Proteins of ventral hippocampal CA3 from unstressed adult mice (1 to 367 of 3673)

This sample is area CA3 of the ventral hippocampus, a part of the hippocampus more closely tied to emotional and stress-related behaviour than the dorsal part. It was microdissected from adult C57BL/6J mice kept undisturbed in their home cage as controls for a brief forced-swim stressor. Proteins were quantified by label-free data-independent mass spectrometry.

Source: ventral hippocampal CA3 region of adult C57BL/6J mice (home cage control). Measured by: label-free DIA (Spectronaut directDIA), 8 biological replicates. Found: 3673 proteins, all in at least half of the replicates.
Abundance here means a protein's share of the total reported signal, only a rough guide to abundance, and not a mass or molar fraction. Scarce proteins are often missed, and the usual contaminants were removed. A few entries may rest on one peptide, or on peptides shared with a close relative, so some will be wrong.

- Myelin proteolipid protein (Plp1) — 23000 ppm
- Myelin basic protein (Mbp) — 23000 ppm
- Pyruvate kinase PKM (Pkm) — 17000 ppm
- ATP synthase F(1) complex subunit alpha, mitochondrial (Atp5f1a) — 16000 ppm
- Glyceraldehyde-3-phosphate dehydrogenase (Gapdh) — 13000 ppm
- Histone H4 (H4c1) — 12000 ppm
- Malate dehydrogenase, mitochondrial (Mdh2) — 11000 ppm
- Dihydropyrimidinase-related protein 2 (Dpysl2) — 11000 ppm
- Fructose-bisphosphate aldolase A (Aldoa) — 11000 ppm
- Calcium/calmodulin-dependent protein kinase type II subunit alpha (Camk2a) — 10000 ppm
- Sodium/potassium-transporting ATPase subunit beta-1 (Atp1b1) — 9700 ppm
- 14-3-3 protein zeta/delta (Ywhaz) — 9700 ppm
- ATP synthase F(1) complex catalytic subunit beta, mitochondrial (Atp5f1b) — 8100 ppm
- ADP/ATP translocase 1 (Slc25a4) — 8100 ppm
- Malate dehydrogenase, cytoplasmic (Mdh1) — 7500 ppm
- Heat shock cognate 71 kDa protein (Hspa8) — 7400 ppm
- Creatine kinase B-type (Ckb) — 6700 ppm
- Thy-1 membrane glycoprotein (Thy1) — 6400 ppm
- Alpha-enolase (Eno1) — 6100 ppm
- Sodium/potassium-transporting ATPase subunit alpha-3 (Atp1a3) — 6100 ppm
- 2',3'-cyclic-nucleotide 3'-phosphodiesterase (Cnp) — 5700 ppm
- Clathrin heavy chain 1 (Cltc) — 5700 ppm
- Vesicle-fusing ATPase (Nsf) — 5700 ppm
- Excitatory amino acid transporter 2 (Slc1a2) — 5500 ppm
- Guanine nucleotide-binding protein G(o) subunit alpha (Gnao1) — 5400 ppm
- Triosephosphate isomerase (Tpi1) — 5300 ppm
- Tubulin beta-5 chain (Tubb5) — 5000 ppm
- Cytochrome c oxidase subunit 2 (Mtco2) — 4800 ppm
- Aspartate aminotransferase, cytoplasmic (Got1) — 4600 ppm
- Hemoglobin subunit alpha (Hba) — 4400 ppm
- Gamma-enolase (Eno2) — 4400 ppm
- Non-selective voltage-gated ion channel VDAC1 (Vdac1) — 4400 ppm
- Synapsin-2 (Syn2) — 4300 ppm
- Ras-related protein Rab-3A (Rab3a) — 4300 ppm
- Cytochrome c oxidase subunit 4 isoform 1, mitochondrial (Cox4i1) — 4300 ppm
- Ketimine reductase mu-crystallin (Crym) — 4200 ppm
- Pyruvate dehydrogenase E1 component subunit alpha, somatic form, mitochondrial (Pdha1) — 4100 ppm
- Tubulin beta-4B chain (Tubb4b) — 4100 ppm
- Neuronal membrane glycoprotein M6-a (Gpm6a) — 4100 ppm
- Synaptophysin (Syp) — 4100 ppm
- Phosphatidylethanolamine-binding protein 1 (Pebp1) — 4000 ppm
- ADP/ATP translocase 2 (Slc25a5) — 4000 ppm
- Heat shock protein HSP 90-beta (Hsp90ab1) — 3900 ppm
- Aconitate hydratase, mitochondrial (Aco2) — 3900 ppm
- Guanine nucleotide-binding protein G(I)/G(S)/G(T) subunit beta-1 (Gnb1) — 3700 ppm
- Aspartate aminotransferase, mitochondrial (Got2) — 3600 ppm
- Tubulin beta-2A chain (Tubb2a) — 3600 ppm
- Phosphoglycerate mutase 1 (Pgam1) — 3600 ppm
- Citrate synthase, mitochondrial (Cs) — 3600 ppm
- Ubiquitin carboxyl-terminal hydrolase isozyme L1 (Uchl1) — 3300 ppm
- Synapsin-1 (Syn1) — 3300 ppm
- Tubulin beta-4A chain (Tubb4a) — 3200 ppm
- ATP synthase peripheral stalk subunit OSCP, mitochondrial (Atp5po) — 3000 ppm
- V-type proton ATPase catalytic subunit A (Atp6v1a) — 2800 ppm
- Creatine kinase U-type, mitochondrial (Ckmt1) — 2800 ppm
- Sodium/potassium-transporting ATPase subunit alpha-1 (Atp1a1) — 2800 ppm
- Fructose-bisphosphate aldolase C (Aldoc) — 2800 ppm
- Isocitrate dehydrogenase [NAD] subunit alpha, mitochondrial (Idh3a) — 2800 ppm
- Peroxiredoxin-5, mitochondrial (Prdx5) — 2700 ppm
- Hexokinase-1 (Hk1) — 2700 ppm
- L-lactate dehydrogenase A chain (Ldha) — 2700 ppm
- 14-3-3 protein epsilon (Ywhae) — 2700 ppm
- Syntaxin-binding protein 1 (Stxbp1) — 2600 ppm
- Sodium/potassium-transporting ATPase subunit alpha-2 (Atp1a2) — 2500 ppm
- Phosphoglycerate kinase 1 (Pgk1) — 2500 ppm
- Dihydrolipoyllysine-residue acetyltransferase component of pyruvate dehydrogenase complex, mitochondrial (Dlat) — 2400 ppm
- Solute carrier family 25 member 3 (Slc25a3) — 2400 ppm
- V-type proton ATPase subunit B, brain isoform (Atp6v1b2) — 2400 ppm
- Glial fibrillary acidic protein (Gfap) — 2300 ppm
- Glutathione hydrolase 7 (Ggt7) — 2300 ppm
- Glutamine synthetase (Glul) — 2300 ppm
- Peptidyl-prolyl cis-trans isomerase A (Ppia) — 2300 ppm
- Guanine nucleotide-binding protein G(I)/G(S)/G(T) subunit beta-2 (Gnb2) — 2200 ppm
- Glucose-6-phosphate isomerase (Gpi) — 2200 ppm
- Excitatory amino acid transporter 1 (Slc1a3) — 2200 ppm
- Protein phosphatase 3 catalytic subunit alpha (Ppp3ca) — 2100 ppm
- V-type proton ATPase 116 kDa subunit a 1 (Atp6v0a1) — 2100 ppm
- Pyruvate dehydrogenase E1 component subunit beta, mitochondrial (Pdhb) — 2000 ppm
- Non-selective voltage-gated ion channel VDAC2 (Vdac2) — 2000 ppm
- Tubulin beta-1 chain (Tubb1) — 1900 ppm
- Dynamin-1 (Dnm1) — 1900 ppm
- Cytochrome c oxidase subunit NDUFA4 (Ndufa4) — 1900 ppm
- V-type proton ATPase subunit E 1 (Atp6v1e1) — 1900 ppm
- Cytochrome b-c1 complex subunit 1, mitochondrial (Uqcrc1) — 1900 ppm
- Synaptogyrin-3 (Syngr3) — 1900 ppm
- Spectrin alpha chain, non-erythrocytic 1 (Sptan1) — 1800 ppm
- Profilin-1 (Pfn1) — 1800 ppm
- Dihydropyrimidinase-related protein 1 (Crmp1) — 1800 ppm
- 14-3-3 protein eta (Ywhah) — 1800 ppm
- Myelin-oligodendrocyte glycoprotein (Mog) — 1800 ppm
- Heat shock protein HSP 90-alpha (Hsp90aa1) — 1800 ppm
- L-lactate dehydrogenase B chain (Ldhb) — 1800 ppm
- Cytochrome c, somatic (Cycs) — 1800 ppm
- V-type proton ATPase subunit d 1 (Atp6v0d1) — 1800 ppm
- Contactin-1 (Cntn1) — 1800 ppm
- Alpha-internexin (Ina) — 1700 ppm
- Peroxiredoxin-6 (Prdx6) — 1700 ppm
- Neurochondrin (Ncdn) — 1700 ppm
- Heterogeneous nuclear ribonucleoproteins A2/B1 (Hnrnpa2b1) — 1700 ppm
- Uncharacterized protein KIAA1671 (Kiaa1671) — 1700 ppm
- Cytochrome c1, heme protein, mitochondrial (Cyc1) — 1600 ppm
- Macrophage migration inhibitory factor (Mif) — 1600 ppm
- Ubiquitin-like modifier-activating enzyme 1 (Uba1) — 1600 ppm
- 14-3-3 protein gamma (Ywhag) — 1600 ppm
- NADH-ubiquinone oxidoreductase 75 kDa subunit, mitochondrial (Ndufs1) — 1600 ppm
- Calcium/calmodulin-dependent protein kinase type II subunit beta (Camk2b) — 1600 ppm
- Peroxiredoxin-2 (Prdx2) — 1600 ppm
- ATP synthase F(1) complex subunit gamma, mitochondrial (Atp5f1c) — 1600 ppm
- Rab GDP dissociation inhibitor alpha (Gdi1) — 1600 ppm
- Neurofilament light polypeptide (Nefl) — 1600 ppm
- Small ribosomal subunit protein uS5 (Rps2) — 1500 ppm
- Synaptotagmin-1 (Syt1) — 1500 ppm
- Succinate--CoA ligase [ADP-forming] subunit beta, mitochondrial (Sucla2) — 1500 ppm
- Transitional endoplasmic reticulum ATPase (Vcp) — 1500 ppm
- Electrogenic aspartate/glutamate antiporter SLC25A12, mitochondrial (Slc25a12) — 1500 ppm
- 4-aminobutyrate aminotransferase, mitochondrial (Abat) — 1500 ppm
- Nuclear transport factor 2 (Nutf2) — 1500 ppm
- ATP synthase F(0) complex subunit e, mitochondrial (Atp5me) — 1400 ppm
- Microtubule-associated protein 2 (Map2) — 1400 ppm
- Dihydrolipoyl dehydrogenase, mitochondrial (Dld) — 1400 ppm
- Stress-70 protein, mitochondrial (Hspa9) — 1400 ppm
- Myelin-associated glycoprotein (Mag) — 1400 ppm
- Brain acid soluble protein 1 (Basp1) — 1400 ppm
- Plasma membrane calcium-transporting ATPase 1 (Atp2b1) — 1400 ppm
- Neurofilament medium polypeptide (Nefm) — 1400 ppm
- Synaptogyrin-1 (Syngr1) — 1400 ppm
- Tubulin beta-6 chain (Tubb6) — 1400 ppm
- Glutamate dehydrogenase 1, mitochondrial (Glud1) — 1400 ppm
- Limbic system-associated membrane protein (Lsamp) — 1400 ppm
- Cytochrome c oxidase subunit 5B, mitochondrial (Cox5b) — 1400 ppm
- Glutathione S-transferase Mu 1 (Gstm1) — 1400 ppm
- Syntaxin-1B (Stx1b) — 1400 ppm
- Glutathione S-transferase P 1 (Gstp1) — 1300 ppm
- Hemoglobin subunit beta-1 (Hbb-b1) — 1300 ppm
- Tubulin polymerization-promoting protein (Tppp) — 1300 ppm
- 14-3-3 protein beta/alpha (Ywhab) — 1300 ppm
- 60 kDa heat shock protein, mitochondrial (Hspd1) — 1300 ppm
- Neural cell adhesion molecule 1 (Ncam1) — 1300 ppm
- Microtubule-associated protein 1A (Map1a) — 1300 ppm
- Heterogeneous nuclear ribonucleoprotein K (Hnrnpk) — 1300 ppm
- ATP synthase F(0) complex subunit g, mitochondrial (Atp5mg) — 1300 ppm
- ATP synthase F(0) complex subunit f, mitochondrial (Atp5mf) — 1300 ppm
- Tubulin beta-3 chain (Tubb3) — 1300 ppm
- Dual specificity calcium/calmodulin-dependent 3',5'-cyclic nucleotide phosphodiesterase 1A (Pde1a) — 1300 ppm
- 14-3-3 protein theta (Ywhaq) — 1200 ppm
- Amphiphysin (Amph) — 1200 ppm
- Calcium/calmodulin-dependent protein kinase type II subunit delta (Camk2d) — 1200 ppm
- Microtubule-associated protein tau (Mapt) — 1200 ppm
- Brevican core protein (Bcan) — 1200 ppm
- Succinate-semialdehyde dehydrogenase, mitochondrial (Aldh5a1) — 1200 ppm
- Peroxiredoxin-1 (Prdx1) — 1200 ppm
- Acetyl-CoA acetyltransferase, mitochondrial (Acat1) — 1200 ppm
- Calcineurin subunit B type 1 (Ppp3r1) — 1200 ppm
- Cytochrome c oxidase subunit 6C (Cox6c) — 1200 ppm
- Synaptic vesicle glycoprotein 2A (Sv2a) — 1200 ppm
- Visinin-like protein 1 (Vsnl1) — 1200 ppm
- Amino acid transporter heavy chain SLC3A2 (Slc3a2) — 1200 ppm
- WD repeat-containing protein 1 (Wdr1) — 1100 ppm
- Spectrin beta chain, non-erythrocytic 1 (Sptbn1) — 1100 ppm
- Cytochrome b-c1 complex subunit 2, mitochondrial (Uqcrc2) — 1100 ppm
- Adenylate kinase isoenzyme 1 (Ak1) — 1100 ppm
- Adenosine 5'-monophosphoramidase HINT1 (Hint1) — 1100 ppm
- Calreticulin (Calr) — 1100 ppm
- Vesicle-associated membrane protein 2 (Vamp2) — 1100 ppm
- Gamma-soluble NSF attachment protein (Napg) — 1100 ppm
- AP-2 complex subunit beta (Ap2b1) — 1100 ppm
- Non-selective voltage-gated ion channel VDAC3 (Vdac3) — 1100 ppm
- ATP synthase peripheral stalk subunit d, mitochondrial (Atp5pd) — 1100 ppm
- AP-2 complex subunit mu (Ap2m1) — 1100 ppm
- Albumin (Alb) — 1100 ppm
- F-actin-capping protein subunit beta (Capzb) — 1100 ppm
- Mitogen-activated protein kinase 1 (Mapk1) — 1100 ppm
- Microtubule-associated protein 1B (Map1b) — 1100 ppm
- Cytochrome c oxidase subunit 6B1 (Cox6b1) — 1100 ppm
- 10 kDa heat shock protein, mitochondrial (Hspe1) — 1100 ppm
- Superoxide dismutase [Cu-Zn] (Sod1) — 1100 ppm
- Synaptotagmin-5 (Syt5) — 1100 ppm
- Succinate dehydrogenase [ubiquinone] flavoprotein subunit, mitochondrial (Sdha) — 1100 ppm
- CD81 antigen (Cd81) — 1100 ppm
- Protein kinase C gamma type (Prkcg) — 1100 ppm
- Protein kinase C and casein kinase substrate in neurons protein 1 (Pacsin1) — 1000 ppm
- Prohibitin 1 (Phb1) — 1000 ppm
- NAD-dependent protein deacetylase sirtuin-2 (Sirt2) — 1000 ppm
- Transketolase (Tkt) — 1000 ppm
- Ubiquitin-conjugating enzyme E2 N (Ube2n) — 1000 ppm
- Actin-related protein 2/3 complex subunit 1A (Arpc1a) — 1000 ppm
- Protein disulfide-isomerase A3 (Pdia3) — 990 ppm
- Endophilin-A3 (Sh3gl3) — 990 ppm
- Cofilin-1 (Cfl1) — 990 ppm
- Beta-synuclein (Sncb) — 990 ppm
- Histone H1.4 (H1-4) — 990 ppm
- Intercellular adhesion molecule 5 (Icam5) — 990 ppm
- Synaptosomal-associated protein 25 (Snap25) — 980 ppm
- Dihydrolipoyllysine-residue succinyltransferase component of 2-oxoglutarate dehydrogenase complex, mitochondrial (Dlst) — 970 ppm
- Mitochondrial glutamate carrier 1 (Slc25a22) — 970 ppm
- Actin-related protein 2/3 complex subunit 3 (Arpc3) — 970 ppm
- Superoxide dismutase [Mn], mitochondrial (Sod2) — 970 ppm
- Carbonic anhydrase 2 (Ca2) — 960 ppm
- Tetratricopeptide repeat protein 7B (Ttc7b) — 940 ppm
- Synaptojanin-1 (Synj1) — 930 ppm
- AP-2 complex subunit alpha-1 (Ap2a1) — 920 ppm
- Isocitrate dehydrogenase [NAD] subunit gamma 1, mitochondrial (Idh3g) — 920 ppm
- Succinate dehydrogenase [ubiquinone] iron-sulfur subunit, mitochondrial (Sdhb) — 910 ppm
- Cytochrome c oxidase subunit 5A, mitochondrial (Cox5a) — 910 ppm
- Receptor-type tyrosine-protein phosphatase S (Ptprs) — 900 ppm
- Secretory carrier-associated membrane protein 5 (Scamp5) — 900 ppm
- Beta-soluble NSF attachment protein (Napb) — 900 ppm
- Oligodendrocyte-myelin glycoprotein (Omg) — 900 ppm
- Tenascin-R (Tnr) — 900 ppm
- Myc box-dependent-interacting protein 1 (Bin1) — 890 ppm
- Alpha-adducin (Add1) — 890 ppm
- Receptor-type tyrosine-protein phosphatase zeta (Ptprz1) — 890 ppm
- Cytochrome b-c1 complex subunit 8 (Uqcrq) — 880 ppm
- Neuroplastin (Nptn) — 870 ppm
- F-actin-capping protein subunit alpha-2 (Capza2) — 870 ppm
- NADH dehydrogenase [ubiquinone] iron-sulfur protein 3, mitochondrial (Ndufs3) — 860 ppm
- Elongation factor Tu, mitochondrial (Tufm) — 860 ppm
- Actin-related protein 3 (Actr3) — 860 ppm
- NADH dehydrogenase [ubiquinone] 1 alpha subcomplex subunit 10, mitochondrial (Ndufa10) — 860 ppm
- Tubulin beta-2B chain (Tubb2b) — 840 ppm
- Copine-6 (Cpne6) — 840 ppm
- Serine/threonine-protein phosphatase 2A 65 kDa regulatory subunit A alpha isoform (Ppp2r1a) — 840 ppm
- Fumarate hydratase, mitochondrial (Fh) — 840 ppm
- Cytochrome b-c1 complex subunit 7 (Uqcrb) — 830 ppm
- Thioredoxin-dependent peroxide reductase, mitochondrial (Prdx3) — 830 ppm
- Glycogen phosphorylase, brain form (Pygb) — 820 ppm
- Sideroflexin-3 (Sfxn3) — 820 ppm
- Cytochrome c oxidase subunit 7A2, mitochondrial (Cox7a2) — 810 ppm
- Reticulon-4 (Rtn4) — 810 ppm
- Succinyl-CoA:3-ketoacid coenzyme A transferase 1, mitochondrial (Oxct1) — 810 ppm
- Coronin-1A (Coro1a) — 810 ppm
- T-complex protein 1 subunit gamma (Cct3) — 800 ppm
- Septin-7 (Septin7) — 790 ppm
- Dynein light chain 2, cytoplasmic (Dynll2) — 790 ppm
- Septin-5 (Septin5) — 790 ppm
- CaM kinase-like vesicle-associated protein (Camkv) — 780 ppm
- ATP synthase F(0) complex subunit 8 (Mtatp8) — 780 ppm
- Glycerol-3-phosphate dehydrogenase, mitochondrial (Gpd2) — 760 ppm
- Complexin-2 (Cplx2) — 760 ppm
- Inositol monophosphatase 1 (Impa1) — 760 ppm
- Plectin (Plec) — 760 ppm
- Sarcoplasmic/endoplasmic reticulum calcium ATPase 2 (Atp2a2) — 750 ppm
- Neuronal membrane glycoprotein M6-b (Gpm6b) — 750 ppm
- Endoplasmin (Hsp90b1) — 740 ppm
- Ras-related C3 botulinum toxin substrate 1 (Rac1) — 740 ppm
- NADH dehydrogenase [ubiquinone] flavoprotein 1, mitochondrial (Ndufv1) — 730 ppm
- Large ribosomal subunit protein eL18 (Rpl18) — 730 ppm
- Transcriptional activator protein Pur-alpha (Pura) — 730 ppm
- NADH dehydrogenase [ubiquinone] 1 beta subcomplex subunit 4 (Ndufb4) — 730 ppm
- Glutaminase kidney isoform, mitochondrial (Gls) — 720 ppm
- 2-oxoglutarate dehydrogenase complex component E1 (Ogdh) — 720 ppm
- Prostaglandin E synthase 3 (Ptges3) — 720 ppm
- Parkinson disease protein 7 homolog (Park7) — 710 ppm
- T-complex protein 1 subunit theta (Cct8) — 700 ppm
- Ras-related protein Rab-7a (Rab7a) — 700 ppm
- Guanine deaminase (Gda) — 700 ppm
- Reticulon-1 (Rtn1) — 690 ppm
- Profilin-2 (Pfn2) — 690 ppm
- Poly(rC)-binding protein 1 (Pcbp1) — 690 ppm
- Cytoplasmic dynein 1 heavy chain 1 (Dync1h1) — 690 ppm
- Fascin (Fscn1) — 680 ppm
- Small ribosomal subunit protein uS2 (Rpsa) — 680 ppm
- NADH dehydrogenase [ubiquinone] 1 beta subcomplex subunit 11, mitochondrial (Ndufb11) — 680 ppm
- Dihydropyrimidinase-related protein 3 (Dpysl3) — 680 ppm
- Immunoglobulin superfamily member 8 (Igsf8) — 670 ppm
- Alpha-soluble NSF attachment protein (Napa) — 670 ppm
- Clathrin light chain A (Clta) — 670 ppm
- Coactosin-like protein (Cotl1) — 670 ppm
- Transgelin-3 (Tagln3) — 670 ppm
- Heat shock 70 kDa protein 4 (Hspa4) — 660 ppm
- NADH dehydrogenase [ubiquinone] 1 alpha subcomplex subunit 13 (Ndufa13) — 660 ppm
- AP-2 complex subunit alpha-2 (Ap2a2) — 660 ppm
- Carbonyl reductase [NADPH] 1 (Cbr1) — 660 ppm
- Prosaposin (Psap) — 650 ppm
- Heat shock 70 kDa protein 12A (Hspa12a) — 650 ppm
- Lymphocyte antigen 6H (Ly6h) — 650 ppm
- Chronophin (Pdxp) — 650 ppm
- Auxilin (Dnajc6) — 640 ppm
- Cytochrome b-c1 complex subunit Rieske, mitochondrial (Uqcrfs1) — 640 ppm
- Endoplasmic reticulum chaperone BiP (Hspa5) — 640 ppm
- D-3-phosphoglycerate dehydrogenase (Phgdh) — 640 ppm
- Dihydropteridine reductase (Qdpr) — 630 ppm
- S-formylglutathione hydrolase (Esd) — 630 ppm
- Microtubule-associated protein 6 (Map6) — 630 ppm
- Heat shock-related 70 kDa protein 2 (Hspa2) — 630 ppm
- Alpha-synuclein (Snca) — 630 ppm
- CDGSH iron-sulfur domain-containing protein 1 (Cisd1) — 620 ppm
- Vesicle-associated membrane protein 1 (Vamp1) — 620 ppm
- Succinate--CoA ligase [ADP/GDP-forming] subunit alpha, mitochondrial (Suclg1) — 620 ppm
- ProSAAS (Pcsk1n) — 610 ppm
- Stress-induced-phosphoprotein 1 (Stip1) — 610 ppm
- Heat shock protein 105 kDa (Hsph1) — 610 ppm
- GTP-binding nuclear protein Ran (Ran) — 610 ppm
- Clathrin coat assembly protein AP180 (Snap91) — 610 ppm
- AP-2 complex subunit sigma (Ap2s1) — 610 ppm
- Glutamine amidotransferase-like class 1 domain-containing protein 3, mitochondrial (Gatd3) — 610 ppm
- Methylglutaconyl-CoA hydratase, mitochondrial (Auh) — 610 ppm
- Elongation factor 2 (Eef2) — 600 ppm
- Puromycin-sensitive aminopeptidase (Npepps) — 600 ppm
- Microtubule-associated protein RP/EB family member 3 (Mapre3) — 600 ppm
- NADH dehydrogenase [ubiquinone] 1 beta subcomplex subunit 10 (Ndufb10) — 600 ppm
- Neuronal-specific septin-3 (Septin3) — 600 ppm
- Small ribosomal subunit protein eS25 (Rps25) — 600 ppm
- Actin-related protein 2/3 complex subunit 4 (Arpc4) — 600 ppm
- Actin-related protein 2/3 complex subunit 2 (Arpc2) — 600 ppm
- Vimentin (Vim) — 600 ppm
- Prohibitin-2 (Phb2) — 590 ppm
- Lactoylglutathione lyase (Glo1) — 590 ppm
- Rho-related GTP-binding protein RhoB (Rhob) — 590 ppm
- Neurofascin (Nfasc) — 590 ppm
- Apolipoprotein E (Apoe) — 590 ppm
- PHD finger protein 24 (Phf24) — 590 ppm
- AP2-associated protein kinase 1 (Aak1) — 590 ppm
- Homer protein homolog 1 (Homer1) — 590 ppm
- D-beta-hydroxybutyrate dehydrogenase, mitochondrial (Bdh1) — 580 ppm
- Neurocan core protein (Ncan) — 580 ppm
- Actin-related protein 2/3 complex subunit 5-like protein (Arpc5l) — 580 ppm
- Calcium-dependent secretion activator 1 (Cadps) — 570 ppm
- NADH dehydrogenase [ubiquinone] iron-sulfur protein 2, mitochondrial (Ndufs2) — 570 ppm
- S-phase kinase-associated protein 1 (Skp1) — 570 ppm
- Cytoplasmic FMR1-interacting protein 2 (Cyfip2) — 570 ppm
- Heat shock 70 kDa protein 4L (Hspa4l) — 570 ppm
- MICOS complex subunit Mic60 (Immt) — 570 ppm
- Dual specificity mitogen-activated protein kinase kinase 1 (Map2k1) — 570 ppm
- Elongation factor 1-alpha 2 (Eef1a2) — 560 ppm
- Glutamate receptor 1 (Gria1) — 560 ppm
- Large ribosomal subunit protein uL15 (Rpl27a) — 560 ppm
- Elongation factor 1-gamma (Eef1g) — 560 ppm
- UMP-CMP kinase (Cmpk1) — 560 ppm
- Protein NDRG2 (Ndrg2) — 560 ppm
- V-type proton ATPase subunit D (Atp6v1d) — 560 ppm
- Reticulon-3 (Rtn3) — 550 ppm
- Ras-related protein Rab-3D (Rab3d) — 550 ppm
- T-complex protein 1 subunit beta (Cct2) — 540 ppm
- Destrin (Dstn) — 540 ppm
- Electron transfer flavoprotein subunit beta (Etfb) — 540 ppm
- Adaptin ear-binding coat-associated protein 1 (Necap1) — 540 ppm
- Mitochondrial 2-oxoglutarate/malate carrier protein (Slc25a11) — 540 ppm
- Heterogeneous nuclear ribonucleoprotein U (Hnrnpu) — 530 ppm
- NADH dehydrogenase [ubiquinone] flavoprotein 2, mitochondrial (Ndufv2) — 530 ppm
- GTP:AMP phosphotransferase AK3, mitochondrial (Ak3) — 530 ppm
- Tropomyosin alpha-3 chain (Tpm3) — 530 ppm
- Neuron-specific calcium-binding protein hippocalcin (Hpca) — 530 ppm
- Proteasome subunit alpha type-4 (Psma4) — 520 ppm
- Solute carrier family 2, facilitated glucose transporter member 3 (Slc2a3) — 520 ppm
- Vesicular glutamate transporter 1 (Slc17a7) — 520 ppm
- Solute carrier family 12 member 5 (Slc12a5) — 520 ppm
- Clathrin light chain B (Cltb) — 520 ppm
- Acyl-coenzyme A thioesterase 13 (Acot13) — 520 ppm
- Large ribosomal subunit protein mL46 (Mrpl46) — 520 ppm
- Band 4.1-like protein 3 (Epb41l3) — 520 ppm
- CB1 cannabinoid receptor-interacting protein 1 (Cnrip1) — 520 ppm
- Small ribosomal subunit protein RACK1 (Rack1) — 520 ppm
- Contactin-associated protein 1 (Cntnap1) — 520 ppm
- Ubiquitin carboxyl-terminal hydrolase 5 (Usp5) — 510 ppm
- Sodium/potassium-transporting ATPase subunit beta-2 (Atp1b2) — 510 ppm
- Actin-related protein 2 (Actr2) — 510 ppm
- Hippocalcin-like protein 4 (Hpcal4) — 510 ppm
- Small ribosomal subunit protein uS11 (Rps14) — 510 ppm
- Unconventional myosin-Va (Myo5a) — 510 ppm
- Small ribosomal subunit protein uS13 (Rps18) — 500 ppm
- Electrogenic sodium bicarbonate cotransporter 1 (Slc4a4) — 500 ppm
- Small ribosomal subunit protein uS15 (Rps13) — 500 ppm
- Ras/Rap GTPase-activating protein SynGAP (Syngap1) — 500 ppm
- Calnexin (Canx) — 500 ppm
- Guanine nucleotide-binding protein G(i) subunit alpha-1 (Gnai1) — 500 ppm
- Phosphatidylinositol 4-kinase alpha (Pi4ka) — 500 ppm

Myelin proteolipid protein and myelin basic protein rank first. Mu-crystallin (Crym), a thyroid hormone-binding protein expressed in subsets of forebrain neurons, appears among the more abundant proteins here. Hemoglobin alpha reflects residual blood.